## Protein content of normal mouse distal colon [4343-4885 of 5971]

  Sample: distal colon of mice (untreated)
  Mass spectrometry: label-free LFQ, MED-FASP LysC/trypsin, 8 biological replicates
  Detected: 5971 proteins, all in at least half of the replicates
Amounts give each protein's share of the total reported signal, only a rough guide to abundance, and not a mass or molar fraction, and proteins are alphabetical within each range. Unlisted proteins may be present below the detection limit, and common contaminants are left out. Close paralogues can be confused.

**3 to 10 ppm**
symbol	protein
Aamp	Angio-associated migratory cell protein
Acot1	Acyl-coenzyme A thioesterase 1
Actb	Actin, beta
Actr5	Actin-related protein 5
Adck1	AarF domain-containing protein kinase 1
Agt	Angiotensinogen
Aifm2	Ferroptosis suppressor protein 1
Akap7	A-kinase anchor protein 7 isoform alpha
Akt1s1	Proline-rich AKT1 substrate 1
Anapc5	Anaphase-promoting complex subunit 5
Angel2	Protein angel homolog 2
Ank2	Ankyrin-2
Ankh	Mineralization regulator ANKH
Ano6	Anoctamin-6
Ap4e1	AP-4 complex subunit epsilon-1
Apip	Methylthioribulose-1-phosphate dehydratase
Apoa2	Apolipoprotein A-II
Apobec3	DNA dC->dU-editing enzyme APOBEC-3
Arhgap12	Rho GTPase-activating protein 12
Arhgef40	Rho guanine nucleotide exchange factor 40
Arid1b	AT-rich interactive domain-containing protein 1B
Arid2	AT-rich interactive domain-containing protein 2
Arrdc1	Arrestin domain-containing protein 1
Ascc1	Activating signal cointegrator 1 complex subunit 1
Asrgl1	Isoaspartyl peptidase/L-asparaginase
Atg9a	Autophagy-related protein 9A
Atp11b	Phospholipid-transporting ATPase IF
Atp6v0c	V-type proton ATPase 16 kDa proteolipid subunit c
B3gat3	Galactosylgalactosylxylosylprotein 3-beta-glucuronosyltransferase 3
B3GNT2	N-acetyllactosaminide beta-1,3-N-acetylglucosaminyltransferase 2
B3gnt6	Acetylgalactosaminyl-O-glycosyl-glycoprotein beta-1,3-N-acetylglucosaminyltransferase
Bad	Bcl2-associated agonist of cell death
Bcap29	B-cell receptor-associated protein 29
Bcar1	Breast cancer anti-estrogen resistance protein 1
Bcar3	Breast cancer anti-estrogen resistance protein 3 homolog
Bcas2	Pre-mRNA-splicing factor SPF27
Bcas3	BCAS3 microtubule associated cell migration factor
Bccip	BRCA2 and CDKN1A-interacting protein
Bckdk	Branched-chain alpha-ketoacid dehydrogenase kinase
Becn1	Beclin-1
Bet1l	BET1-like protein
Bnip1	Vesicle transport protein SEC20
Bola1	BolA-like protein 1
Borcs6	BLOC-1-related complex subunit 6
Brat1	Integrator complex assembly factor BRAT1
Brd1	Bromodomain-containing protein 1
Bsdc1	BSD domain-containing protein 1
C2cd5	C2 domain-containing protein 5
C5	Complement C5
Cab39l	Calcium-binding protein 39-like
Camk2g	Calcium/calmodulin-dependent protein kinase type II subunit gamma
Carnmt1	Carnosine N-methyltransferase
Casp9	Caspase-9
Ccdc12	Coiled-coil domain-containing protein 12
Ccdc124	Coiled-coil domain-containing protein 124
Ccdc25	Coiled-coil domain-containing protein 25
Ccdc43	Coiled-coil domain-containing protein 43
Ccdc97	Coiled-coil domain-containing protein 97
Ccn3	CCN family member 3
Ccs	Copper chaperone for superoxide dismutase
Cd14	Monocyte differentiation antigen CD14
Cd163	Scavenger receptor cysteine-rich type 1 protein M130
Cd200	OX-2 membrane glycoprotein
Cda	Cytidine deaminase
Cdc42ep1	Cdc42 effector protein 1
Cdcp1	CUB domain-containing protein 1
Cdk18	Cyclin-dependent kinase 18
Cdk7	Cyclin-dependent kinase 7
Cdkn1b	Cyclin-dependent kinase inhibitor 1B
Cdx2	Homeobox protein CDX-2
Cend1	Cell cycle exit and neuronal differentiation protein 1
Cers4	Ceramide synthase 4
Cfh	Complement factor H
Chchd7	Coiled-coil-helix-coiled-coil-helix domain-containing protein 7
Chd8	Chromodomain-helicase-DNA-binding protein 8
Chlsn	Cholesin
Chm	Rab proteins geranylgeranyltransferase component A 1
Chmp7	Charged multivesicular body protein 7
Chuk	Inhibitor of nuclear factor kappa-B kinase subunit alpha
Cib1	Calcium and integrin-binding protein 1
Clk3	Dual specificity protein kinase CLK3
Clock	Circadian locomoter output cycles protein kaput
Clrn3	Clarin-3
Cmc1	COX assembly mitochondrial protein homolog
Cmtm7	CKLF-like MARVEL transmembrane domain-containing protein 7
Cnot6l	CCR4-NOT transcription complex subunit 6-like
Cnot7	CCR4-NOT transcription complex subunit 7
Cnpy4	Protein canopy homolog 4
Col6a5	Collagen alpha-5(VI) chain
Commd1	COMM domain-containing protein 1
Commd4	COMM domain-containing protein 4
Cracd	Capping protein-inhibiting regulator of actin dynamics
Cryzl2	Quinone oxidoreductase-like protein 2
Ctdsp1	Carboxy-terminal domain RNA polymerase II polypeptide A small phosphatase 1
Ctnna2	Catenin alpha-2
Cttnbp2nl	CTTNBP2 N-terminal-like protein
Cwh43	PGAP2-interacting protein
Cx3cl1	Fractalkine
Cyb561d2	Transmembrane reductase CYB561D2
Cyba	Cytochrome b-245 light chain
Cyp4b1	Cytochrome P450 4B1
D17h6s53e	Uncharacterized protein C6orf47 homolog
D630039A03Rik	RIKEN cDNA D630039A03 gene
Dap	Death-associated protein 1
Dbn1	Drebrin
Dcaf5	DDB1- and CUL4-associated factor 5
Dcaf7	DDB1- and CUL4-associated factor 7
Dctn5	Dynactin subunit 5
Ddx41	Probable ATP-dependent RNA helicase DDX41
Ddx54	ATP-dependent RNA helicase DDX54
Ddx56	Probable ATP-dependent RNA helicase DDX56
Dgka	Diacylglycerol kinase alpha
Dnajb12	DnaJ homolog subfamily B member 12
Dnajc1	DnaJ homolog subfamily C member 1
Dnm1	Dynamin-1
Dock2	Dedicator of cytokinesis protein 2
Dock9	Dedicator of cytokinesis protein 9
Dolpp1	Dolichyldiphosphatase 1
Dpagt1	UDP-N-acetylglucosamine--dolichyl-phosphate N-acetylglucosaminephosphotransferase
Dqx1	ATP-dependent RNA helicase homolog DQX1
Dtd1	D-aminoacyl-tRNA deacylase 1
Dtd2	D-aminoacyl-tRNA deacylase 2
Dxo	Decapping and exoribonuclease protein
Dynlt3	Dynein light chain Tctex-type 3
Ebna1bp2	Probable rRNA-processing protein EBP2
Eef1a2	Elongation factor 1-alpha 2
Efemp2	EGF-containing fibulin-like extracellular matrix protein 2
Ehd3	EH domain-containing protein 3
Ehf	ETS homologous factor
Ehmt2	Histone-lysine N-methyltransferase EHMT2
Eipr1	EARP and GARP complex-interacting protein 1
Elmod2	ELMO domain-containing protein 2
Emc4	ER membrane protein complex subunit 4
Enpp4	Bis(5'-adenosyl)-triphosphatase enpp4
Ensa	Alpha-endosulfine
Entpd6	Ectonucleoside triphosphate diphosphohydrolase 6
Epm2aip1	EPM2A-interacting protein 1
Erc1	ELKS/Rab6-interacting/CAST family member 1
Ercc4	DNA repair endonuclease XPF
Exosc8	Exosome complex component RRP43
F2	Prothrombin
Fahd2a	Oxaloacetate tautomerase Fahd2a, mitochondrial
Fam136a	Protein FAM136A
Fam210a	Protein FAM210A
Fam3c	Protein FAM3C
Fam91a1	Protein FAM91A1
Fbxl15	F-box/LRR-repeat protein 15
Fbxo38	F-box only protein 38
Fhip2a	FHF complex subunit HOOK interacting protein 2A
Flrt3	Leucine-rich repeat transmembrane protein FLRT3
Fmnl1	Formin-like protein 1
Frk	Tyrosine-protein kinase FRK
Ftsj3	pre-rRNA 2'-O-ribose RNA methyltransferase FTSJ3
Gabarapl2	Gamma-aminobutyric acid receptor-associated protein-like 2
Gan	Gigaxonin
Gatb	Glutamyl-tRNA(Gln) amidotransferase subunit B, mitochondrial
Get4	Golgi to ER traffic protein 4 homolog
Ggact	Gamma-glutamylaminecyclotransferase
Ghdc	GH3 domain-containing protein
Gipc1	PDZ domain-containing protein GIPC1
Gm45062	Predicted gene 45062
Gm56451	Predicted gene, 56451
Golga1	Golgin subfamily A member 1
Gpam	Glycerol-3-phosphate acyltransferase 1, mitochondrial
Gpat3	Glycerol-3-phosphate acyltransferase 3
Gpc1	Glypican-1
Gpr89	Golgi pH regulator
Gpt2	Alanine aminotransferase 2
Grtp1	Growth hormone-regulated TBC protein 1
Gstm7	Glutathione S-transferase Mu 7
Gtf2b	Transcription initiation factor IIB
Gtpbp3	5-taurinomethyluridine-[tRNA] synthase subunit GTPB3, mitochondrial
H2-DMa	H2-M alpha
H2-DMb1	Class II histocompatibility antigen, M beta 1 chain
H2-Eb1	H-2 class II histocompatibility antigen, E-B beta chain
Hdac3	Histone deacetylase 3
Hdgfl3	Hepatoma-derived growth factor-related protein 3
Heatr6	HEAT repeat-containing protein 6
Hint3	Adenosine 5'-monophosphoramidase HINT3
Hk3	Hexokinase-3
Hkdc1	Hexokinase HKDC1
Hpdl	4-hydroxyphenylpyruvate dioxygenase-like protein
Hsd11b1	11-beta-hydroxysteroid dehydrogenase 1
Hsd17b7	3-keto-steroid reductase/17-beta-hydroxysteroid dehydrogenase 7
Hspa13	Heat shock 70 kDa protein 13
Hspb6	Heat shock protein beta-6
Hypk	Huntingtin-interacting protein K
Ift25	Intraflagellar transport protein 25 homolog
Ighg2b	Immunoglobulin heavy constant gamma 2B
Ighm	Immunoglobulin heavy constant mu
Igkv2-137	Ig kappa chain V-II region 7S34.1
Igkv4-70	Ig kappa chain V-VI region NQ5-78.2.6
Ikbkg	NF-kappa-B essential modulator
Ildr1	Immunoglobulin-like domain-containing receptor 1
Imp3	U3 small nucleolar ribonucleoprotein protein IMP3
Impa2	Inositol monophosphatase 2
Impdh1	Inosine-5'-monophosphate dehydrogenase 1
Inava	Innate immunity activator protein
Inpp5a	Inositol polyphosphate-5-phosphatase A
Ints11	Integrator complex subunit 11
Ints14	Integrator complex subunit 14
Iscu	Iron-sulfur cluster assembly enzyme ISCU
Islr	Immunoglobulin superfamily containing leucine-rich repeat protein
Isy1	Pre-mRNA-splicing factor ISY1 homolog
Itgal	Integrin alpha-L
Itgb3	Integrin beta-3
Itih4	Inter alpha-trypsin inhibitor, heavy chain 4
Itln1	Intelectin-1a
Jak1	Tyrosine-protein kinase JAK1
Kcnq1	Potassium voltage-gated channel subfamily KQT member 1
Kdm3b	Lysine-specific demethylase 3B
Khdrbs3	KH domain-containing, RNA-binding, signal transduction-associated protein 3
Kiaa0513	Uncharacterized protein KIAA0513
Kif13a	Kinesin-like protein KIF13A
Kifbp	KIF-binding protein
Kifc5b	Kinesin-like protein
Kit	Mast/stem cell growth factor receptor Kit
Klf5	Krueppel-like factor 5
Klhdc4	Kelch domain-containing protein 4
Krtcap3	Keratinocyte-associated protein 3
Kxd1	KxDL motif-containing protein 1
Kyat3	Kynurenine--oxoglutarate transaminase 3
Lage3	EKC/KEOPS complex subunit Lage3
Lamtor2	Ragulator complex protein LAMTOR2
Lamtor5	Ragulator complex protein LAMTOR5
Ldlr	Low-density lipoprotein receptor
Leo1	RNA polymerase-associated protein LEO1
Lhpp	Phospholysine phosphohistidine inorganic pyrophosphate phosphatase
Lig3	DNA ligase 3
Llgl1	Lethal(2) giant larvae protein homolog 1
Lpar1	Lysophosphatidic acid receptor 1
Lpgat1	Acyl-CoA:lysophosphatidylglycerol acyltransferase 1
Lpin3	Phosphatidate phosphatase LPIN3
Lrch1	Leucine-rich repeat and calponin homology domain-containing protein 1
Lrch3	DISP complex protein LRCH3
Lrp1b	Low-density lipoprotein receptor-related protein 1B
Lrrc41	Leucine-rich repeat-containing protein 41
Lrrc75a	Leucine-rich repeat-containing protein 75A
Lrrc8a	Volume-regulated anion channel subunit LRRC8A
Lsg1	Large subunit GTPase 1 homolog
Lsm1	U6 snRNA-associated Sm-like protein LSm1
Lsm5	U6 snRNA-associated Sm-like protein LSm5
Madd	MAP kinase-activating death domain protein
Magi1	Membrane-associated guanylate kinase, WW and PDZ domain-containing protein 1
Map7d1	MAP7 domain-containing protein 1
Mark3	MAP/microtubule affinity-regulating kinase 3
Mau2	MAU2 chromatid cohesion factor homolog
Mbnl1	Muscleblind like splicing regulator 1
Mcrip2	MAPK regulated corepressor interacting protein 2
Mcur1	Mitochondrial calcium uniporter regulator 1
Med14	Mediator of RNA polymerase II transcription subunit 14
Med23	Mediator of RNA polymerase II transcription subunit 23
Micall2	MICAL-like protein 2
Mlkl	Mixed lineage kinase domain-like protein
Mon1a	Vacuolar fusion protein MON1 homolog A
Mre11	Double-strand break repair protein MRE11
Mrpl27	Large ribosomal subunit protein bL27m
Mrpl33	Large ribosomal subunit protein bL33m
Mrpl54	Large ribosomal subunit protein mL54
Mrpl57	Large ribosomal subunit protein mL63
Mrps11	Small ribosomal subunit protein uS11m
Mrps12	Small ribosomal subunit protein uS12m
Mrto4	mRNA turnover protein 4 homolog
Msr1	Macrophage scavenger receptor types I and II
Mtfp1	Mitochondrial fission process protein 1
Mtmr1	Phosphatidylinositol-3-phosphate phosphatase MTMR1
Mtr	Methionine synthase
Mtres1	Mitochondrial transcription rescue factor 1
Mup1/Mup18/Mup6	Major urinary protein 1
Myo1f	Myosin IF
Myo7a	Unconventional myosin-VIIa
Naa20	N-alpha-acetyltransferase 20
Nacc1	Nucleus accumbens-associated protein 1
Nars2	Asparaginyl-tRNA synthetase
Nck1	SH2/SH3 adapter protein Nck1
Ncoa3	Nuclear receptor coactivator 3
Ndc1	Nucleoporin NDC1
Ndufaf5	Arginine-hydroxylase NDUFAF5, mitochondrial
Nes	Nestin
Nexn	Nexilin
Nf1	Neurofibromin
Nfyc	Nuclear transcription factor Y subunit gamma
Nherf4	Na(+)/H(+) exchange regulatory cofactor NHE-RF4
Nmt2	Glycylpeptide N-tetradecanoyltransferase 2
Noc2l	Nucleolar complex protein 2 homolog
Noc4l	Nucleolar complex protein 4 homolog
Nol11	Nucleolar protein 11
Nrbp2	Nuclear receptor-binding protein 2
Nrp2	Neuropilin-2
Nt5dc1	5'-nucleotidase domain-containing protein 1
Nudt12	NAD-capped RNA hydrolase NUDT12
Nudt7	Peroxisomal coenzyme A diphosphatase NUDT7
Nufip2	FMR1-interacting protein NUFIP2
Orm1	Alpha-1-acid glycoprotein 1
Otud6b	Deubiquitinase OTUD6B
Oxa1l	Mitochondrial inner membrane protein OXA1L
Oxr1	Oxidation resistance protein 1
P01645	Ig kappa chain V-V region HP 93G7
P3h3	Prolyl 3-hydroxylase 3
P4ha1	Prolyl 4-hydroxylase subunit alpha-1
Pacs1	Phosphofurin acidic cluster sorting protein 1
Paf1	RNA polymerase II-associated factor 1 homolog
Pald1	Paladin
Palm	Paralemmin-1
Pank4	4'-phosphopantetheine phosphatase
Paqr4	Progestin and adipoQ receptor family member 4
Pard3b	Partitioning defective 3 homolog B
Parn	Poly(A)-specific ribonuclease PARN
Patj	InaD-like protein
Paxbp1	PAX3- and PAX7-binding protein 1
Pcid2	PCI domain-containing protein 2
Pcm1	Pericentriolar material 1 protein
Pde4d	3',5'-cyclic-AMP phosphodiesterase 4D
Pdlim2	PDZ and LIM domain protein 2
Pdpk1	3-phosphoinositide-dependent protein kinase 1
Pex10	Peroxisome biogenesis factor 10
Pex13	Peroxisomal membrane protein PEX13
Pex3	Peroxisomal biogenesis factor 3
Pfdn1	Prefoldin subunit 1
Phactr4	Phosphatase and actin regulator 4
Phip	PH-interacting protein
Phkg2	Phosphorylase b kinase gamma catalytic chain, liver/testis isoform
Phlpp2	PH domain leucine-rich repeat-containing protein phosphatase 2
Pi4kb	Phosphatidylinositol 4-kinase beta
Pih1d1	PIH1 domain-containing protein 1
Pik3c3	Phosphatidylinositol 3-kinase catalytic subunit type 3
Pin4	Peptidyl-prolyl cis-trans isomerase NIMA-interacting 4
Pip4p2	Type 2 phosphatidylinositol 4,5-bisphosphate 4-phosphatase
Pir	Pirin
Pitpnm1	Membrane-associated phosphatidylinositol transfer protein 1
Plaat3	Phospholipase A and acyltransferase 3
Plek2	Pleckstrin-2
Plekha2	Pleckstrin homology domain-containing family A member 2
Plekho2	Pleckstrin homology domain-containing family O member 2
Plod3	Multifunctional procollagen lysine hydroxylase and glycosyltransferase LH3
Plpp6	Polyisoprenoid diphosphate/phosphate phosphohydrolase PLPP6
Plscr3	Phospholipid scramblase 3
Plxna4	Plexin-A4
Pmvk	Phosphomevalonate kinase
Pnkd	Probable thioesterase PNKD
Pogz	Pogo transposable element with ZNF domain
Pola1	DNA polymerase alpha catalytic subunit
Polr1c	DNA-directed RNA polymerases I and III subunit RPAC1
Polr1g	DNA-directed RNA polymerase I subunit RPA34
Polr2m	Polymerase (RNA) II (DNA directed) polypeptide M
Polr3a	DNA-directed RNA polymerase
Pomgnt2	Protein O-linked-mannose beta-1,4-N-acetylglucosaminyltransferase 2
Pop1	Processing of precursor 1, ribonuclease P/MRP family, (S. cerevisiae)
Ppfibp1	Liprin-beta-1
Ppic	Peptidyl-prolyl cis-trans isomerase C
Ppie	Peptidyl-prolyl cis-trans isomerase E
Ppig	Peptidyl-prolyl cis-trans isomerase G
Ppil2	RING-type E3 ubiquitin-protein ligase PPIL2
Ppil4	Peptidyl-prolyl cis-trans isomerase-like 4
Ppm1h	Protein phosphatase 1H
Ppp2ca	Serine/threonine-protein phosphatase 2A catalytic subunit alpha isoform
Ppp2r5b	Serine/threonine-protein phosphatase 2A 56 kDa regulatory subunit beta isoform
Ppp2r5c	Serine/threonine-protein phosphatase 2A 56 kDa regulatory subunit gamma isoform
Ppp6r2	Serine/threonine-protein phosphatase 6 regulatory subunit 2
Pptc7	Protein phosphatase PTC7 homolog
Ppwd1	Peptidylprolyl isomerase domain and WD repeat-containing protein 1
Prg2	Bone marrow proteoglycan
Prkar2b	cAMP-dependent protein kinase type II-beta regulatory subunit
Prkdc	DNA-dependent protein kinase catalytic subunit
Prom1	Prominin-1
Prorsd1	Prolyl-tRNA synthetase associated domain-containing protein 1
Psat1	Phosphoserine aminotransferase
Psmf1	Proteasome inhibitor PI31 subunit
Psmg3	Proteasome assembly chaperone 3
Ptcd2	Pentatricopeptide repeat-containing protein 2, mitochondrial
Ptpra	Receptor-type tyrosine-protein phosphatase alpha
Ptprn	Receptor-type tyrosine-protein phosphatase-like N
Ptrhd1	Putative peptidyl-tRNA hydrolase PTRHD1
Pusl1	tRNA pseudouridine synthase-like 1
Qrsl1	Glutamyl-tRNA(Gln) amidotransferase subunit A, mitochondrial
Rab33b	Ras-related protein Rab-33B
Rab3a	Ras-related protein Rab-3A
Rab8b	Ras-related protein Rab-8B
Rabgef1	Rab5 GDP/GTP exchange factor
Rabggtb	Geranylgeranyl transferase type-2 subunit beta
Rac2	Ras-related C3 botulinum toxin substrate 2
Ramac	RNA guanine-N7 methyltransferase activating subunit
Ranbp10	Ran-binding protein 10
Rap1gap	Rap1 GTPase-activating protein 1
Raph1	Ras association (RalGDS/AF-6) and pleckstrin homology domains 1
Rbfox2/Rbfox1	RNA binding protein fox-1 homolog 2
Rbks	Ribokinase
Rbm26	RNA-binding protein 26
Rbp2	Retinol-binding protein 2
Rc3h1	Roquin-1
Rce1	CAAX prenyl protease 2
Rdh9	Cis-retinol/androgen dehydrogenase type 3
Rell1	RELT-like protein 1
Retreg2	Reticulophagy regulator 2
Rfc5	Replication factor C subunit 5
Rhob	Rho-related GTP-binding protein RhoB
Rida	2-iminobutanoate/2-iminopropanoate deaminase
Rint1	RAD50-interacting protein 1
Rnaseh2a	Ribonuclease H2 subunit A
Rnaseh2b	Ribonuclease H2 subunit B
Rnf126	E3 ubiquitin-protein ligase RNF126
Rnf185	E3 ubiquitin-protein ligase RNF185
Rnf2	E3 ubiquitin-protein ligase RING2
Romo1	Reactive oxygen species modulator 1
Rpa3	Replication protein A 14 kDa subunit
Rpap1	RNA polymerase II-associated protein 1
Rpe	Ribulose-phosphate 3-epimerase
Rpp25l	Ribonuclease P protein subunit p25-like protein
Rundc1	RUN domain-containing protein 1
Rxra	Retinoic acid receptor RXR-alpha
Saal1	Protein SAAL1
Sap30bp	SAP30-binding protein
Sccpdh	Saccharopine dehydrogenase-like oxidoreductase
Scn7a	Sodium channel protein type 7 subunit alpha
Scrn3	Secernin-3
Sdc4	Syndecan-4
Selenoh	Selenoprotein H
Septin10	Septin-10
Serpinf1	Pigment epithelium-derived factor
Sestd1	SEC14 domain and spectrin repeat-containing protein 1
Sft2d3	Vesicle transport protein SFT2C
Sgpp1	Sphingosine-1-phosphate phosphatase 1
Sh3gl2	Endophilin-A1
Sharpin	Sharpin
Sipa1l3	Signal-induced proliferation-associated 1-like protein 3
Sirpa	Tyrosine-protein phosphatase non-receptor type substrate 1
Sirt5	NAD-dependent protein deacylase sirtuin-5, mitochondrial
Slc15a4	Solute carrier family 15 member 4
Slc30a9	Proton-coupled zinc antiporter SLC30A9, mitochondrial
Slc35b3	Adenosine 3'-phospho 5'-phosphosulfate transporter 2
Slc35e1	Solute carrier family 35 member E1
Slc35f6	Solute carrier family 35 member F6
Slc36a1	Proton-coupled amino acid transporter 1
Slc44a2	Choline transporter-like protein 2
Slc44a3	Choline transporter-like protein 3
Slc4a1ap	Solute carrier family 4 (anion exchanger), member 1, adaptor protein
Slc50a1	Sugar transporter SWEET1
Slc51a	Organic solute transporter subunit alpha
Slc7a1	High affinity cationic amino acid transporter 1
Slc7a6os	Probable RNA polymerase II nuclear localization protein SLC7A6OS
Slfn9	Schlafen family member 9
Slx9	Ribosome biogenesis protein SLX9 homolog
Smad1	Mothers against decapentaplegic homolog 1
Smap	Small acidic protein
Sms	Spermine synthase
Snx15	Sorting nexin-15
Sp3	Transcription factor Sp3
Spg11	Spatacsin
Spns1	Protein spinster homolog 1
Sppl2a	Signal peptide peptidase-like 2A
Sqle	Squalene monooxygenase
Sqstm1	Sequestosome-1
Srek1	Splicing regulatory glutamine/lysine-rich protein 1
Srp9	Signal recognition particle 9 kDa protein
Sspn	Sarcospan
Stard5	StAR-related lipid transfer protein 5
Stat2	Signal transducer and activator of transcription 2
Sting1	Stimulator of interferon genes protein
Stk10	Serine/threonine-protein kinase 10
Stn1	CST complex subunit STN1
Stx18	Syntaxin-18
Stx6	Syntaxin-6
Stxbp5	Syntaxin-binding protein 5
Surf6	Surfeit locus protein 6
Syn1	Synapsin-1
Tacc2	Transforming acidic coiled-coil-containing protein 2
Taf10	Transcription initiation factor TFIID subunit 10
Taf5	Transcription initiation factor TFIID subunit 5
Tbc1d4	TBC1 domain family member 4
Tbck	TBC domain-containing protein kinase-like protein
Tbl1x	F-box-like/WD repeat-containing protein TBL1X
Tcea3	Transcription elongation factor A protein 3
Terf2ip	Telomeric repeat-binding factor 2-interacting protein 1
Thoc5	THO complex subunit 5 homolog
Tigar	Fructose-2,6-bisphosphatase TIGAR
Tmbim6	Bax inhibitor 1
Tmcc3	Transmembrane and coiled-coil domain protein 3
Tmco3	Transmembrane and coiled-coil domain-containing protein 3
Tmed1	Transmembrane emp24 domain-containing protein 1
Tmem115	Transmembrane protein 115
Tmem168	Transmembrane protein 168
Tmem259	Membralin
Tmem65	Transmembrane protein 65
Tmem70	Transmembrane protein 70, mitochondrial
Tmem87b	Transmembrane protein 87B
Tmem94	Transmembrane protein 94
Tmppe	Transmembrane protein with metallophosphoesterase domain
Tomm40l	Mitochondrial import receptor subunit TOM40B
Tor4a	Torsin-4A
Tp53bp1	TP53-binding protein 1
Tprg1l	Tumor protein p63-regulated gene 1-like protein
Trappc6b	Trafficking protein particle complex subunit 6B
Trim12c	Tripartite motif-containing 12C
Trim21	E3 ubiquitin-protein ligase TRIM21
Trim32	E3 ubiquitin-protein ligase TRIM32
Trmt1l	tRNA (guanine(27)-N(2))-dimethyltransferase
Trmt61a	tRNA (adenine(58)-N(1))-methyltransferase catalytic subunit TRMT61A
Tspan3	Tetraspanin-3
Tsr2	Pre-rRNA-processing protein TSR2 homolog
Ttc1	Tetratricopeptide repeat protein 1
Ttc27	Tetratricopeptide repeat protein 27
Ttc4	Tetratricopeptide repeat protein 4
Tubb3	Tubulin beta-3 chain
Txndc15	Thioredoxin domain-containing protein 15
Ubap1	Ubiquitin-associated protein 1
Ube2d2	Ubiquitin-conjugating enzyme E2 D2
Ube2q1	Ubiquitin-conjugating enzyme E2 Q1
Ubl7	Ubiquitin-like protein 7
Ubr3	E3 ubiquitin-protein ligase UBR3
Ubxn6	UBX domain-containing protein 6
Uevld	Ubiquitin-conjugating enzyme E2 variant 3
Ugt1a1	UDP-glucuronosyltransferase 1A1
Uhrf1	E3 ubiquitin-protein ligase UHRF1
Uprt	Uracil phosphoribosyltransferase homolog
Uqcc1	Ubiquinol-cytochrome c reductase complex assembly factor 1
Urah	5-hydroxyisourate hydrolase
Use1	Vesicle transport protein USE1
Usp12	Ubiquitin carboxyl-terminal hydrolase 12
Usp43	Ubiquitin carboxyl-terminal hydrolase 43
Vdr	Vitamin D3 receptor
Vma22	Vacuolar ATPase assembly protein VMA22
Vps16	Vacuolar protein sorting-associated protein 16 homolog
Vps37c	Vacuolar protein sorting-associated protein 37C
Vps39	Vam6/Vps39-like protein
Vrk3	Serine/threonine-protein kinase VRK3
Wac	WW domain-containing adapter protein with coiled-coil
Wars2	Tryptophan--tRNA ligase, mitochondrial
Wdfy4	WD repeat- and FYVE domain-containing protein 4
Wdr12	Ribosome biogenesis protein WDR12
Wdr33	pre-mRNA 3' end processing protein WDR33
Wdr81	WD repeat-containing protein 81
Wwox	WW domain-containing oxidoreductase
Yap1	Transcriptional coactivator YAP1
Yif1a	Protein YIF1A
Ythdc1	YTH domain-containing protein 1
Ythdf2	YTH domain-containing family protein 2
Zbtb8os	Protein archease
Zdhhc5	Palmitoyltransferase ZDHHC5
Zmynd8	Zinc finger, MYND-type containing 8
Znf22	Zinc finger protein 22
Zpr1	Zinc finger protein ZPR1
Zranb2	Zinc finger Ran-binding domain-containing protein 2
Zswim8	Zinc finger SWIM domain-containing protein 8